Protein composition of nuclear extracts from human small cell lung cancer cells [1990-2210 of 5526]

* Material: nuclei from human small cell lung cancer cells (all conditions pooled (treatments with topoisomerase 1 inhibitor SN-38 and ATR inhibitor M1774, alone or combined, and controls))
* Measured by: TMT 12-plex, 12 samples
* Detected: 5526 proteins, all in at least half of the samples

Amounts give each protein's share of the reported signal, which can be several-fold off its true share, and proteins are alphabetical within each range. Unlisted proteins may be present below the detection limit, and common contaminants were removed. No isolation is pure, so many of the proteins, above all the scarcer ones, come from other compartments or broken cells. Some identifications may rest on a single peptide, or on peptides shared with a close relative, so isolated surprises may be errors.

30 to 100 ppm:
* ACAT2 (Acetyl-CoA acetyltransferase, cytosolic) [Q9BWD1]; usual location: cytoplasm and cytosol
* ACOT7 (Cytosolic acyl coenzyme A thioester hydrolase) [O00154]; usual location: cytoplasm and cytosol
* ACTR10 (Actin-related protein 10) [Q9NZ32]; usual location: cytoplasm and cytoskeleton
* AGPAT4 (1-acyl-sn-glycerol-3-phosphate acyltransferase delta) [Q9NRZ5]; usual location: endoplasmic reticulum
* AKAP1 (A-kinase anchor protein 1, mitochondrial) [Q92667]; usual location: mitochondrion
* AKR1B1 (Aldo-keto reductase family 1 member B1) [P15121]; usual location: cytoplasm
* AKR1C3 (Aldo-keto reductase family 1 member C3) [P42330]; usual location: cytoplasm
* ALDH6A1 (Methylmalonate-semialdehyde/malonate-semialdehyde dehydrogenase [acylating], mitochondrial) [Q02252]; usual location: mitochondrion
* AP1B1 (AP-1 complex subunit beta-1) [Q10567]; usual location: Golgi and cytoplasmic vesicle
* AP3D1 (AP-3 complex subunit delta-1) [O14617]; usual location: cytoplasm and Golgi
* ARF4 (ADP-ribosylation factor 4) [P18085]; usual location: Golgi and membrane
* ARL6IP4 (ADP-ribosylation factor-like protein 6-interacting protein 4) [Q66PJ3]; usual location: nucleus and nucleolus
* ARMC10 (Armadillo repeat-containing protein 10) [Q8N2F6]; usual location: endoplasmic reticulum and mitochondrion
* ARPC5 (Actin-related protein 2/3 complex subunit 5) [O15511]; usual location: cytoplasm and cytoskeleton
* ASF1B (Histone chaperone ASF1B) [Q9NVP2]; usual location: nucleus and cytoplasm
* ATM (Serine-protein kinase ATM) [Q13315]; usual location: nucleus and cytoplasmic vesicle
* AURKB (Aurora kinase B) [Q96GD4]; usual location: nucleus and chromosome
* BCKDHA (2-oxoisovalerate dehydrogenase subunit alpha, mitochondrial) [P12694]; usual location: mitochondrion
* BCORL1 (BCL-6 corepressor-like protein 1) [Q5H9F3]; usual location: nucleus
* BLMH (Bleomycin hydrolase) [Q13867]; usual location: cytoplasm and cytoplasmic granule
* BLOC1S2 (Biogenesis of lysosome-related organelles complex 1 subunit 2) [Q6QNY1]; usual location: cytoplasm and cytoskeleton
* BRD9 (Bromodomain-containing protein 9) [Q9H8M2]; usual location: nucleus
* C11orf98 (Uncharacterized protein C11orf98) [E9PRG8]
* C12orf57 (Protein C10) [Q99622]; usual location: cytoplasm
* C8orf82 (UPF0598 protein C8orf82) [Q6P1X6]
* CAMK2G (Calcium/calmodulin-dependent protein kinase type II subunit gamma) [Q13555]; usual location: sarcoplasmic reticulum membrane
* CBFB (Core-binding factor subunit beta) [Q13951]; usual location: nucleus
* CCDC134 (Coiled-coil domain-containing protein 134) [Q9H6E4]; usual location: endoplasmic reticulum and secreted
* CCNB1 (G2/mitotic-specific cyclin-B1) [P14635]; usual location: cytoplasm and nucleus
* CDC27 (Cell division cycle protein 27 homolog) [P30260]; usual location: nucleus and cytoplasm
* CDCA2 (Cell division cycle-associated protein 2) [Q69YH5]; usual location: nucleus
* CEP41 (Centrosomal protein of 41 kDa) [Q9BYV8]; usual location: cytoplasm and cytoskeleton
* CHMP1A (Charged multivesicular body protein 1a) [Q9HD42]; usual location: cytoplasm and endosome membrane
* CHMP4C (Charged multivesicular body protein 4c) [Q96CF2]; usual location: cytoplasm and cytosol
* CLPP (ATP-dependent Clp protease proteolytic subunit, mitochondrial) [Q16740]; usual location: mitochondrion
* CLPTM1L (Lipid scramblase CLPTM1L) [Q96KA5]; usual location: endoplasmic reticulum
* CLPX (ATP-dependent clpX-like chaperone, mitochondrial) [O76031]; usual location: mitochondrion
* COA3 (Cytochrome c oxidase assembly factor 3 homolog, mitochondrial) [Q9Y2R0]; usual location: mitochondrion
* COLGALT1 (Procollagen galactosyltransferase 1) [Q8NBJ5]; usual location: endoplasmic reticulum
* COMTD1 (Catechol O-methyltransferase domain-containing protein 1) [Q86VU5]; usual location: membrane
* COPG2 (Coatomer subunit gamma-2) [Q9UBF2]; usual location: cytoplasm and cytosol
* CSNK1A1 (Casein kinase I isoform alpha) [P48729]; usual location: cytoplasm and cytoskeleton
* CUTA (Protein CutA) [O60888]
* DCTN3 (Dynactin subunit 3) [O75935]; usual location: cytoplasm and cytoskeleton
* DCUN1D1 (DCN1-like protein 1) [Q96GG9]; usual location: nucleus and cytoplasm
* DDRGK1 (DDRGK domain-containing protein 1) [Q96HY6]; usual location: endoplasmic reticulum
* DHX30 (ATP-dependent RNA helicase DHX30) [Q7L2E3]; usual location: cytoplasm and mitochondrion
* DHX38 (Pre-mRNA-splicing factor ATP-dependent RNA helicase PRP16) [Q92620]; usual location: nucleus
* DNAJC3 (DnaJ homolog subfamily C member 3) [Q13217]; usual location: endoplasmic reticulum
* DSN1 (Kinetochore-associated protein DSN1 homolog) [Q9H410]; usual location: nucleus and chromosome
* EARS2 (Nondiscriminating glutamyl-tRNA synthetase EARS2, mitochondrial) [Q5JPH6]; usual location: mitochondrion
* EBAG9 (Receptor-binding cancer antigen expressed on SiSo cells) [O00559]; usual location: Golgi
* EEFSEC (Selenocysteine-specific elongation factor) [P57772]; usual location: cytoplasm and nucleus
* EHMT2 (Histone-lysine N-methyltransferase EHMT2) [Q96KQ7]; usual location: nucleus and chromosome
* EIF3K (Eukaryotic translation initiation factor 3 subunit K) [Q9UBQ5]; usual location: nucleus and cytoplasm
* ENAH (Protein enabled homolog) [Q8N8S7]; usual location: cytoplasm and cytoskeleton
* EPPK1 (Epiplakin) [P58107]; usual location: cytoplasm and cytoskeleton
* ERI3 (ERI1 exoribonuclease 3) [O43414]
* ESCO1 (N-acetyltransferase ESCO1) [Q5FWF5]; usual location: nucleus and chromosome
* ETV6 (Transcription factor ETV6) [P41212]; usual location: nucleus
* EXOC5 (Exocyst complex component 5) [O00471]; usual location: cytoplasm and midbody
* FADS2 (Acyl-CoA 6-desaturase) [O95864]; usual location: endoplasmic reticulum
* FAF2 (FAS-associated factor 2) [Q96CS3]; usual location: cytoplasm and lipid droplet
* FAM111B (Serine protease FAM111B) [Q6SJ93]
* FKBP5 (Peptidyl-prolyl cis-trans isomerase FKBP5) [Q13451]; usual location: cytoplasm and nucleus
* GBE1 (1,4-alpha-glucan-branching enzyme) [Q04446]
* GNAO1 (Guanine nucleotide-binding protein G(o) subunit alpha) [P09471]; usual location: cell membrane and membrane
* GNG2 (Guanine nucleotide-binding protein G(I)/G(S)/G(O) subunit gamma-2) [P59768]; usual location: cell membrane
* GOLIM4 (Golgi integral membrane protein 4) [O00461]; usual location: Golgi and endosome membrane
* GPR89B (Golgi pH regulator B) [P0CG08]; usual location: Golgi
* GPRIN1 (G protein-regulated inducer of neurite outgrowth 1) [Q7Z2K8]; usual location: cell membrane and cell projection
* GRK2 (Beta-adrenergic receptor kinase 1) [P25098]; usual location: cytoplasm and cell membrane
* GTPBP1 (GTP-binding protein 1) [O00178]; usual location: cytoplasm
* HERC2 (E3 ubiquitin-protein ligase HERC2) [O95714]; usual location: cytoplasm and cytoskeleton
* HIBCH (3-hydroxyisobutyryl-CoA hydrolase, mitochondrial) [Q6NVY1]; usual location: mitochondrion
* HMGN4 (High mobility group nucleosome-binding domain-containing protein 4) [O00479]; usual location: nucleus
* HTATIP2 (Protein HTATIP2) [Q9BUP3]; usual location: cytoplasm
* INTS10 (Integrator complex subunit 10) [Q9NVR2]; usual location: nucleus
* IRF2BPL (Probable E3 ubiquitin-protein ligase IRF2BPL) [Q9H1B7]; usual location: nucleus
* ISOC1 (Isochorismatase domain-containing protein 1) [Q96CN7]
* JMJD6 (Bifunctional arginine demethylase and lysyl-hydroxylase JMJD6) [Q6NYC1]; usual location: nucleus and nucleoplasm
* JPT1 (Jupiter microtubule associated homolog 1) [Q9UK76]; usual location: nucleus and cytoplasm
* KANSL1 (KAT8 regulatory NSL complex subunit 1) [Q7Z3B3]; usual location: nucleus and chromosome
* KDM3A (Lysine-specific demethylase 3A) [Q9Y4C1]; usual location: cytoplasm and nucleus
* KDM5B (Lysine-specific demethylase 5B) [Q9UGL1]; usual location: nucleus
* KHDC4 (KH homology domain-containing protein 4) [Q7Z7F0]; usual location: nucleus and cytoplasm
* KIF13B (Kinesin-like protein KIF13B) [Q9NQT8]; usual location: cytoplasm and cytoskeleton
* KMT5C (Histone-lysine N-methyltransferase KMT5C) [Q86Y97]; usual location: nucleus and chromosome
* KNL1 (Outer kinetochore KNL1 complex subunit KNL1) [Q8NG31]; usual location: nucleus and chromosome
* KPNA3 (Importin subunit alpha-4) [O00505]; usual location: cytoplasm and nucleus
* KRT7 (KRT7 protein) [Q3KNV1]
* L3MBTL3 (Lethal(3)malignant brain tumor-like protein 3) [Q96JM7]; usual location: nucleus
* LACTB2 (Endoribonuclease LACTB2) [Q53H82]; usual location: mitochondrion
* LAP3 (Cytosol aminopeptidase) [P28838]; usual location: cytoplasm
* LSS (Lanosterol synthase) [P48449]; usual location: endoplasmic reticulum
* LUC7L (Putative RNA-binding protein Luc7-like 1) [Q9NQ29]
* MAGEA9 (Melanoma-associated antigen 9) [P43362]
* MAGEC1 (Melanoma-associated antigen C1) [O60732]; usual location: cytoplasm
* MAP2K1 (Dual specificity mitogen-activated protein kinase kinase 1) [Q02750]; usual location: cytoplasm and cytoskeleton
* MBD2 (Methyl-CpG-binding domain protein 2) [Q9UBB5]; usual location: nucleus and chromosome
* MEN1 (Menin) [O00255]; usual location: nucleus
* MFN2 (Mitofusin-2) [O95140]; usual location: mitochondrion
* MIA2 (Melanoma inhibitory activity protein 2) [Q96PC5]; usual location: endoplasmic reticulum
* MLLT11 (Protein AF1q) [Q13015]; usual location: nucleus and cytoplasm
* MRPL14 (Large ribosomal subunit protein uL14m) [Q6P1L8]; usual location: mitochondrion
* MRPL4 (Large ribosomal subunit protein uL4m) [Q9BYD3]; usual location: mitochondrion
* MRPL41 (Large ribosomal subunit protein mL41) [Q8IXM3]; usual location: mitochondrion
* MRPS9 (Small ribosomal subunit protein uS9m) [P82933]; usual location: mitochondrion
* MTFP1 (Mitochondrial fission process protein 1) [Q9UDX5]; usual location: mitochondrion
* MTX2 (Metaxin-2) [O75431]; usual location: mitochondrion
* MYCBP (c-Myc-binding protein) [Q99417]; usual location: cytoplasm and nucleus
* NAA25 (N-alpha-acetyltransferase 25, NatB auxiliary subunit) [Q14CX7]; usual location: cytoplasm
* NACC1 (Nucleus accumbens-associated protein 1) [Q96RE7]; usual location: nucleus and cytoplasm
* NAXE (NAD(P)H-hydrate epimerase) [Q8NCW5]; usual location: mitochondrion and secreted
* NCEH1 (Neutral cholesterol ester hydrolase 1) [Q6PIU2]; usual location: cell membrane and microsome
* NDUFAF2 (NADH dehydrogenase [ubiquinone] 1 alpha subcomplex assembly factor 2) [Q8N183]; usual location: mitochondrion
* NDUFB4 (NADH dehydrogenase [ubiquinone] 1 beta subcomplex subunit 4) [O95168]; usual location: mitochondrion
* NDUFB6 (NADH dehydrogenase [ubiquinone] 1 beta subcomplex subunit 6) [O95139]; usual location: mitochondrion
* NDUFB8 (NADH dehydrogenase [ubiquinone] 1 beta subcomplex subunit 8, mitochondrial) [O95169]; usual location: mitochondrion
* NDUFB9 (NADH dehydrogenase [ubiquinone] 1 beta subcomplex subunit 9) [Q9Y6M9]; usual location: mitochondrion
* NELFCD (Negative elongation factor C/D) [Q8IXH7]; usual location: nucleus
* NFIB (Nuclear factor 1 B-type) [O00712]; usual location: nucleus
* NGDN (Neuroguidin) [Q8NEJ9]; usual location: nucleus and nucleolus
* NLRP2 (NACHT, LRR and PYD domains-containing protein 2) [Q9NX02]; usual location: cytoplasm
* NMT2 (Glycylpeptide N-tetradecanoyltransferase 2) [O60551]; usual location: cytoplasm and membrane
* NOP10 (H/ACA ribonucleoprotein complex subunit 3) [Q9NPE3]; usual location: nucleus and nucleolus
* NSL1 (Kinetochore-associated protein NSL1 homolog) [Q96IY1]; usual location: nucleus and chromosome
* NUP35 (Nucleoporin NUP35) [Q8NFH5]; usual location: nucleus and nuclear pore complex
* NUP37 (Nucleoporin Nup37) [Q8NFH4]; usual location: chromosome and centromere
* PABPC4L (Polyadenylate-binding protein 4-like) [P0CB38]
* PACSIN3 (Protein kinase C and casein kinase substrate in neurons protein 3) [Q9UKS6]; usual location: cytoplasm and cell membrane
* PAFAH1B3 (Platelet-activating factor acetylhydrolase IB subunit alpha1) [Q15102]; usual location: cytoplasm
* PARD3 (Partitioning defective 3 homolog) [Q8TEW0]; usual location: cytoplasm and endomembrane system
* PBK (Lymphokine-activated killer T-cell-originated protein kinase) [Q96KB5]
* PCID2 (PCI domain-containing protein 2) [Q5JVF3]; usual location: cytoplasm and nucleus
* PCIF1 (mRNA (2'-O-methyladenosine-N(6)-)-methyltransferase) [Q9H4Z3]; usual location: nucleus
* PEX5L (PEX5-related protein) [Q8IYB4]; usual location: cytoplasm and membrane
* PGLS (6-phosphogluconolactonase) [O95336]; usual location: cytoplasm
* PHF6 (PHD finger protein 6) [Q8IWS0]; usual location: nucleus and nucleolus
* PIAS2 (E3 SUMO-protein ligase PIAS2) [O75928]; usual location: nucleus and pml body
* PLCB3 (1-phosphatidylinositol 4,5-bisphosphate phosphodiesterase beta-3) [Q01970]; usual location: cytoplasm and membrane
* PLEKHA5 (Pleckstrin homology domain-containing family A member 5) [Q9HAU0]; usual location: cytoplasm
* PLS3 (Plastin-3) [P13797]; usual location: cytoplasm
* PMM2 (Phosphomannomutase 2) [O15305]; usual location: cytoplasm
* POLDIP3 (Polymerase delta-interacting protein 3) [Q9BY77]; usual location: nucleus and cytoplasm
* POLR2G (DNA-directed RNA polymerase II subunit RPB7) [P62487]; usual location: nucleus
* POLR2I (DNA-directed RNA polymerase II subunit RPB9) [P36954]; usual location: nucleus and nucleolus
* PPP2R5E (Serine/threonine-protein phosphatase 2A 56 kDa regulatory subunit epsilon isoform) [Q16537]; usual location: cytoplasm
* PPP6C (Serine/threonine-protein phosphatase 6 catalytic subunit) [O00743]; usual location: mitochondrion and cytoplasm
* PPP6R3 (Serine/threonine-protein phosphatase 6 regulatory subunit 3) [Q5H9R7]; usual location: cytoplasm and nucleus
* PREB (Guanine nucleotide-exchange factor SEC12) [Q9HCU5]; usual location: endoplasmic reticulum and nucleus
* PRKRA (Interferon-inducible double-stranded RNA-dependent protein kinase activator A) [O75569]; usual location: cytoplasm and perinuclear region
* PSMB5 (Proteasome subunit beta type-5) [P28074]; usual location: cytoplasm and nucleus
* PSMB7 (Proteasome subunit beta type-7) [Q99436]; usual location: cytoplasm and nucleus
* PSMD4 (26S proteasome non-ATPase regulatory subunit 4) [P55036]
* PYCR1 (Pyrroline-5-carboxylate reductase 1, mitochondrial) [P32322]; usual location: mitochondrion
* QRICH1 (Transcriptional regulator QRICH1) [Q2TAL8]; usual location: nucleus and cytoplasm
* RAB22A (Ras-related protein Rab-22A) [Q9UL26]; usual location: endosome membrane and cell membrane
* RACGAP1 (Rac GTPase-activating protein 1) [Q9H0H5]; usual location: nucleus and cytoplasm
* RALGAPB (Ral GTPase-activating protein subunit beta) [Q86X10]
* RANBP3 (Ran-binding protein 3) [Q9H6Z4]; usual location: cytoplasm and nucleus
* RAP1A (Ras-related protein Rap-1A) [P62834]; usual location: cell membrane and cytoplasm
* RBBP6 (E3 ubiquitin-protein ligase RBBP6) [Q7Z6E9]; usual location: nucleus and nucleolus
* RBM5 (RNA-binding protein 5) [P52756]; usual location: nucleus
* RBMX2 (RNA-binding motif protein, X-linked 2) [Q9Y388]; usual location: nucleus
* REEP5 (Receptor expression-enhancing protein 5) [Q00765]; usual location: endoplasmic reticulum and sarcoplasmic reticulum membrane
* REPS1 (RalBP1-associated Eps domain-containing protein 1) [Q96D71]; usual location: membrane and clathrin-coated pit
* ROBO1 (Roundabout homolog 1) [Q9Y6N7]; usual location: cell membrane and cell projection
* RPL35A (Large ribosomal subunit protein eL33) [P18077]; usual location: cytoplasm
* RRP8 (Ribosomal RNA-processing protein 8) [O43159]; usual location: nucleus and nucleolus
* RSL24D1 (Probable ribosome biogenesis protein RLP24) [Q9UHA3]; usual location: nucleus and nucleolus
* RUSF1 (RUS family member 1) [Q96GQ5]; usual location: membrane
* SAP130 (Histone deacetylase complex subunit SAP130) [Q9H0E3]; usual location: nucleus
* SCFD1 (Sec1 family domain-containing protein 1) [Q8WVM8]; usual location: cytoplasm and endoplasmic reticulum
* SEC11C (Signal peptidase complex catalytic subunit SEC11C) [Q9BY50]; usual location: endoplasmic reticulum
* SENP3 (Sentrin-specific protease 3) [Q9H4L4]; usual location: nucleus and nucleolus
* SEPTIN8 (Septin-8) [Q92599]; usual location: cytoplasm and cytoskeleton
* SF3B5 (Splicing factor 3B subunit 5) [Q9BWJ5]; usual location: nucleus
* SH3BGRL3 (SH3 domain-binding glutamic acid-rich-like protein 3) [Q9H299]; usual location: cytoplasm and cytosol
* SH3PXD2B (SH3 and PX domain-containing protein 2B) [A1X283]; usual location: cytoplasm and cell projection
* SHMT1 (Serine hydroxymethyltransferase, cytosolic) [P34896]; usual location: cytoplasm
* SLC25A11 (Mitochondrial 2-oxoglutarate/malate carrier protein) [Q02978]; usual location: mitochondrion
* SLC27A2 (Long-chain fatty acid transport protein 2) [O14975]; usual location: endoplasmic reticulum and peroxisome
* SLC29A1 (Equilibrative nucleoside transporter 1) [Q99808]; usual location: basolateral cell membrane and apical cell membrane
* SLIRP (SRA stem-loop-interacting RNA-binding protein, mitochondrial) [Q9GZT3]; usual location: mitochondrion and nucleus
* SNRPF (Small nuclear ribonucleoprotein F) [P62306]; usual location: cytoplasm and cytosol
* SPAST (Spastin) [Q9UBP0]; usual location: membrane and endoplasmic reticulum
* SPR (Sepiapterin reductase) [P35270]; usual location: cytoplasm
* SQOR (Sulfide:quinone oxidoreductase, mitochondrial) [Q9Y6N5]; usual location: mitochondrion
* SRP14 (Signal recognition particle 14 kDa protein) [P37108]; usual location: cytoplasm
* SRSF4 (Serine/arginine-rich splicing factor 4) [Q08170]; usual location: nucleus
* SSU72 (RNA polymerase II subunit A C-terminal domain phosphatase SSU72) [Q9NP77]; usual location: nucleus and cytoplasm
* STK26 (Serine/threonine-protein kinase 26) [Q9P289]; usual location: cytoplasm and Golgi
* STK39 (STE20/SPS1-related proline-alanine-rich protein kinase) [Q9UEW8]; usual location: cytoplasm and nucleus
* STXBP3 (Syntaxin-binding protein 3) [O00186]; usual location: cytoplasm and cytosol
* SUMO2 (Small ubiquitin-related modifier 2) [P61956]; usual location: nucleus and pml body
* TAF4 (Transcription initiation factor TFIID subunit 4) [O00268]; usual location: nucleus
* TASOR2 (Protein TASOR 2) [Q5VWN6]
* TBCC (Tubulin-specific chaperone C) [Q15814]; usual location: cytoplasm
* TFIP11 (Tuftelin-interacting protein 11) [Q9UBB9]; usual location: cytoplasm and nucleus
* TIMM21 (Mitochondrial import inner membrane translocase subunit Tim21) [Q9BVV7]; usual location: mitochondrion
* TLK2 (Serine/threonine-protein kinase tousled-like 2) [Q86UE8]; usual location: nucleus and nucleoplasm
* TRIM26 (Tripartite motif-containing protein 26) [Q12899]; usual location: cytoplasm and nucleus
* TSR1 (Pre-rRNA-processing protein TSR1 homolog) [Q2NL82]; usual location: nucleus and nucleolus
* TUBB2A (Tubulin beta-2A chain) [Q13885]; usual location: cytoplasm and cytoskeleton
* TXNL4A (Thioredoxin-like protein 4A) [P83876]; usual location: nucleus
* UBR4 (E3 ubiquitin-protein ligase UBR4) [Q5T4S7]; usual location: cytoplasm and cytoskeleton
* UCHL5 (Ubiquitin carboxyl-terminal hydrolase isozyme L5) [Q9Y5K5]; usual location: cytoplasm and nucleus
* UFD1 (Ubiquitin recognition factor in ER-associated degradation protein 1) [Q92890]; usual location: nucleus and cytoplasm
* UHRF2 (E3 ubiquitin-protein ligase UHRF2) [Q96PU4]; usual location: nucleus and chromosome
* UMPS (Uridine 5'-monophosphate synthase) [P11172]
* USP9X (Ubiquitin carboxyl-terminal hydrolase 9X) [Q93008]; usual location: cytoplasm and cytosol
* VPS28 (Vacuolar protein sorting-associated protein 28 homolog) [Q9UK41]; usual location: cell membrane and late endosome membrane
* VPS29 (Vacuolar protein sorting-associated protein 29) [Q9UBQ0]; usual location: cytoplasm and membrane
* VPS37B (Vacuolar protein sorting-associated protein 37B) [Q9H9H4]; usual location: late endosome membrane
* WDR43 (WD repeat-containing protein 43) [Q15061]; usual location: nucleus and nucleolus
* XPNPEP1 (Xaa-Pro aminopeptidase 1) [Q9NQW7]; usual location: cytoplasm and cytosol
* XPO7 (Exportin-7) [Q9UIA9]; usual location: cytoplasm and nucleus
* ZKSCAN1 (Zinc finger protein with KRAB and SCAN domains 1) [P17029]; usual location: nucleus
* ZNF219 (Zinc finger protein 219) [Q9P2Y4]; usual location: nucleus
* ZNF292 (Zinc finger protein 292) [O60281]; usual location: nucleus